## ABCC1 Multidrug resistance-associated protein 1, Gallus gallus [Q5F364]

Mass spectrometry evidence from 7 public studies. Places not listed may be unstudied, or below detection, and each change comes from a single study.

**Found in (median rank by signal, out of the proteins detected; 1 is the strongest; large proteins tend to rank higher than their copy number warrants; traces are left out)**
embryonic fibroblasts	rank 730 of 2300 (1 study)
DT40 cells	rank 1500 of 6100 (1 study)
bursa of Fabricius (Gallus gallus with Reticuloendotheliosis virus)	rank 1600 of 5600 (1 study)
DF-1 cells (Gallus gallus with Infectious bursal disease virus)	rank 1900 of 2900 (1 study)
DF-1 cells	rank 2000 of 2800 (1 study)

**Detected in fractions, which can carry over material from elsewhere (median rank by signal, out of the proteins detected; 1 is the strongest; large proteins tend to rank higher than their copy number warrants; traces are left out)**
pectoralis major muscle, sarcoplasmic reticulum	rank 390 of 1700 (1 study)

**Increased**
chondrogenic micromass cultures from chicken embryonic limb bud chondroprogenitor cells; day 15 vs day 1 of chondrogenic culture: 3-fold (n=3)
chondrogenic micromass cultures from chicken embryonic limb bud chondroprogenitor cells; day 6 vs day 1 of chondrogenic culture: 2.4-fold (n=3)

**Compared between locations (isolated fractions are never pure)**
Gallus gallus embryo cells; migrasomes (collagen) vs cell body: 2.8-fold higher (n=3)
Gallus gallus embryo cells; migrasomes (trypsin) vs cell body: 2.6-fold higher (n=2)